# snx1a (Sorting nexin-1) in Danio rerio

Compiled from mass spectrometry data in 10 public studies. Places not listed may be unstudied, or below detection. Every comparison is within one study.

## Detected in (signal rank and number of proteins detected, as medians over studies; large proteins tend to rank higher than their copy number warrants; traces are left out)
* atrium [#650 of 5300 (1 study)]
* PAC2 cells [#720 of 6400 (1 study)]
* ventricle [#700 of 5000 (1 study)]
* sperm [#780 of 4700 (1 study)]
* embryo [#630 of 2700 (2 studies, 270 to 1000)]
* liver [#890 of 5200 (1 study)]
* eye [#720 of 2700 (1 study)]
* endothelial cells [#650 of 2000 (1 study)]
* larval trunk [#1200 of 5700 (1 study)]
* heart [#820 of 1200 (1 study)]

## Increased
* day 18 (early stationary phase) vs day 7 (mid-exponential phase) — zebrafish PAC2 embryonic cell line cultured cells — 1.5-fold (n=3)